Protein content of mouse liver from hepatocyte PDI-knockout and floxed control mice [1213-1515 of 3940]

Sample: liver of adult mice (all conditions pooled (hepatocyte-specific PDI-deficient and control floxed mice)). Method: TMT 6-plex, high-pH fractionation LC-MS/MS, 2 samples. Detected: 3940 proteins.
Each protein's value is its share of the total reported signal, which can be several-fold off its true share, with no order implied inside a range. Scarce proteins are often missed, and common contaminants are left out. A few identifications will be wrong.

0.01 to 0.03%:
Abcf2 [Q99LE6]; Acacb [E9Q4Z2]; Acbd5 [Q5XG73]; Acnat1 [A2AKK5]; Acot13 [Q9CQR4]; Acot3 [Q9QYR7]; Acp6 [Q8BP40]; Acss2 [Q9QXG4]; Actl6a [Q9Z2N8]; Acy3 [Q91XE4]; Adh4 [Q9QYY9]; Adi1 [Q99JT9]; Adrm1 [Q9JKV1]; Aimp1 [P31230]; Aldh16a1 [Q571I9]; Ankfy1 [Q810B6]; Anp32a/Anp32c [O35381]; Ap1m1 [P35585]; Api5 [O35841]; Apip [Q9WVQ5]; Arfgap1 [Q9EPJ9]; Arfgap2 [Q99K28].
Arfgef1 [G3X9K3]; Arhgap35 [Q91YM2]; Arhgef12 [Q8R4H2]; Arpc5 [Q9CPW4]; Arsb [P50429]; Asah1 [Q9WV54]; Asgr2 [P24721]; Aspscr1 [Q8VBT9]; Atad1 [Q9D5T0]; Atp5mf [P56135]; Atp6v1c1 [Q9Z1G3]; Atxn2l [Q7TQH0]; Azgp1 [Q64726]; Baiap2 [Q8BKX1]; Blmh [Q8R016]; Bnip1 [Q6QD59]; Bsg [P18572]; Bzw1 [Q9CQC6]; C1qbp [O35658]; Ca2 [P00920]; Capn2 [O08529]; Capza2 [P47754].
Casp6 [O08738]; Casp8 [O89110]; Ccar2 [Q8VDP4]; Ccdc25 [Q78PG9]; Ccdc47 [Q9D024]; Cdc42 [P60766]; Cgnl1 [Q6AW69]; Cltb [Q6IRU5]; Col1a2 [Q01149]; Col6a1 [Q04857]; Col6a2 [Q02788]; Cope [O89079]; Coro1b [Q9WUM3]; Coro7 [Q9D2V7]; Cpne3 [Q8BT60]; Crk [Q64010]; Ctsa [P16675]; Cyb5b [Q9CQX2]; Cyp2a4 [P15392]; Cyp2c37 [P56654]; Cyp3a25 [O09158]; Cyp7a1 [Q64505].
Dbnl [Q62418]; Dcaf11 [Q91VU6]; Dcaf8 [Q8N7N5]; Dctn2 [Q99KJ8]; Dcun1d1 [Q9QZ73]; Ddc [O88533]; Ddx39b [Q9Z1N5]; Ddx6 [P54823]; Dhfr [P00375]; Dhx29 [Q6PGC1]; Dkc1 [Q9ESX5]; Dnm1l [Q8K1M6]; Drg1 [P32233]; Dstn [Q9R0P5]; Dync1li1 [Q8R1Q8]; Ears2 [Q9CXJ1]; Ece1 [Q4PZA2]; Echdc3 [Q9D7J9]; Ehd3 [Q9QXY6]; Ehd4 [Q9EQP2]; Eif2a [Q8BJW6]; Eif3d [O70194].
Eloc [P83940]; Emilin1 [Q99K41]; Eml2 [Q7TNG5]; Erh [P84089]; Ero1b [Q8R2E9]; Erp29 [P57759]; F2 [P19221]; Fam136a [Q9CR98]; Fars2 [Q99M01]; Fdx1 [P46656]; Fdxr [Q61578]; Fhip2a [Q8CDM8]; Fhl1 [P97447]; Fkbp1a [P26883]; Fkbp5 [Q64378]; Flad1 [Q8R123]; Flii [Q9JJ28]; Flot1 [O08917]; Flot2 [Q60634]; Fxr1 [Q61584]; Gaa [P70699]; Gamt [O35969].
Gcc2 [Q8CHG3]; Gck [P52792]; Gcsh [Q91WK5]; Gda [Q9R111]; Gfpt1 [P47856]; Ggact [Q923B0]; Ggct [Q9D7X8]; Glg1 [Q61543]; Glrx [Q9QUH0]; Glrx5 [Q80Y14]; Gns [Q8BFR4]; Golga3 [P55937]; Golga5 [Q9QYE6]; Golim4 [Q8BXA1]; Gpam [Q61586]; Gpcpd1 [Q8C0L9]; Gpd1l [Q3ULJ0]; Gpx4 [O70325]; Gripap1 [Q8VD04]; Gtf2i [Q9ESZ8]; Hdhd3 [Q9CYW4]; Hectd1 [Q69ZR2].
Hexa [P29416]; Hint1 [P70349]; Hmgb2 [P30681]; Hmgb3 [O54879]; Hmox2 [O70252]; Hnrnpul1 [Q8VDM6]; Hoga1 [Q9DCU9]; Hrg [Q9ESB3]; Hsd17b10 [O08756]; Hsd17b13 [Q8VCR2]; Huwe1 [Q7TMY8]; Hyi [Q8R1F5]; Idh3a [Q9D6R2]; Ifih1 [Q8R5F7]; Igf2r [Q07113]; Impa1 [O55023]; Impdh2 [P24547]; Ipo5 [Q8BKC5]; Ipo7 [Q9EPL8]; Isoc1 [Q91V64]; Klc4 [Q9DBS5]; Lamb2 [Q61292].
Lamp1 [P11438]; Lamtor3 [O88653]; Larp4 [Q8BWW4]; Larp4b [Q6A0A2]; Lgals1 [P16045]; Lss [Q8BLN5]; Lyn [P25911]; Lypla1 [P97823]; Man2b1 [O09159]; Manba [Q8K2I4]; Map2k2 [Q63932]; Mat2a [Q3THS6]; Metap1 [Q8BP48]; Mfn1 [Q811U4]; Mipep [A6H611]; Mlycd [Q99J39]; Mmab [Q9D273]; Mon2 [Q80TL7]; Mrpl41 [Q9CQN7]; Mrps35 [Q8BJZ4]; Mtdh [Q80WJ7]; Mtus1 [Q5HZI1].
Mtx1 [P47802]; Mvk [Q9R008]; Mycbp [Q9EQS3]; Myg1 [Q9JK81]; Myh10 [Q61879]; Myh11 [O08638]; Mylk [Q6PDN3]; Naga [Q9QWR8]; Napg [Q9CWZ7]; Nat2 [P50295]; Nat8f2 [Q8CHQ9]; Nceh1 [Q8BLF1]; Ndufa12 [Q7TMF3]; Ndufb5 [Q9CQH3]; Ndufb7 [Q9CR61]; Ndufb9 [Q9CQJ8]; Ndufs5 [Q99LY9]; Ndufs8 [Q8K3J1]; Nid1 [P10493]; Nln [Q91YP2]; Nrdc [Q8BHG1]; Nucb2 [P81117].
Osbpl1a [Q91XL9]; Pacsin2 [Q9WVE8]; Paics [Q9DCL9]; Paip1 [Q8VE62]; Pcyt1a [P49586]; Pex14 [Q9R0A0]; Pex19 [Q8VCI5]; Pex5 [O09012]; Pfas [Q5SUR0]; Pfkl [P12382]; Pgm2 [Q7TSV4]; Pgp [Q8CHP8]; Phyhd1 [Q9DB26]; Pitpnb [P53811]; Pm20d1 [Q8C165]; Ppp5c [Q60676]; Prdx3 [P20108]; Preb [Q9WUQ2]; Prkar1a [Q9DBC7]; Prps1 [Q9D7G0]; Prrc1 [Q3UPH1]; Psma2 [P49722].
Psmb1 [O09061]; Psmb5 [O55234]; Psmb7 [P70195]; Psmb8 [P28063]; Psmd5 [Q8BJY1]; Psmd8 [Q9CX56]; Ptcd3 [Q14C51]; Ptgr2 [Q8VDQ1]; Rab6a/Rab6b [P35279]; Rab8a [P55258]; Rac1/Rac2 [P63001]; Raly [Q64012]; Ranbp1 [P34022]; Rbbp9 [O88851]; Rbm39 [Q8VH51]; Rpl11 [Q9CXW4]; Rpl17 [Q9CPR4]; Rpl23a [P62751]; Rpl30 [P62889]; Rpl31 [P62900]; Rpl37 [Q9D823]; Rpl7a [P12970].
Rps7 [P62082]; Rpsa [P14206]; Rras2 [P62071]; Ruvbl1 [P60122]; S100a13 [P97352]; Samm50 [Q8BGH2]; Sars1 [P26638]; Sbds [P70122]; Sec16b [Q91XT4]; Sec61a1/Sec61a2 [P61620]; Selenoo [Q9DBC0]; Sf3a3 [Q9D554]; Sh3gl1 [Q62419]; Sirt2 [Q8VDQ8]; Skic8 [Q9ERF3]; Smc1a [Q9CU62]; Snap23 [O09044]; Spcs3 [Q6ZWQ7]; Sri [Q6P069]; Srm [Q64674]; Srsf7 [Q8BL97]; Ssbp1 [Q9CYR0].
Stab2 [Q8R4U0]; Stat5b [P42232]; Stt3b [Q3TDQ1]; Tars2 [Q3UQ84]; Tat [Q8QZR1]; Tcea1 [P10711]; Tfrc [Q62351]; Tgtp1/Tgtp2 [Q62293]; Them4 [Q3UUI3]; Tial1 [P70318]; Timm8a1 [Q9WVA2]; Timm9 [Q9WV98]; Tm9sf3 [Q9ET30]; Tmed10 [Q9D1D4]; Tmem205 [Q91XE8]; Tmx1 [Q8VBT0]; Trim25 [Q61510]; Tsfm [Q9CZR8]; Ttc39c [Q8VE09]; Ttpa [Q8BWP5]; Txndc12 [Q9CQU0]; Tymp [Q99N42].
Ubap2l [Q80X50]; Ube2l3 [P68037]; Ube2m [P61082]; Ube3a [O08759]; Ufm1 [P61961]; Urah [Q9CRB3]; Usp47 [Q8BY87]; Vapa [Q9WV55]; Vnn1 [Q9Z0K8]; Vps26b [Q8C0E2]; Vps36 [Q91XD6]; Xpnpep1 [Q6P1B1]; Yars2 [Q8BYL4]; Ykt6 [Q9CQW1]; Zfand1 [Q8BFR6]; Zfr [O88532]; Zpr1 [Q62384].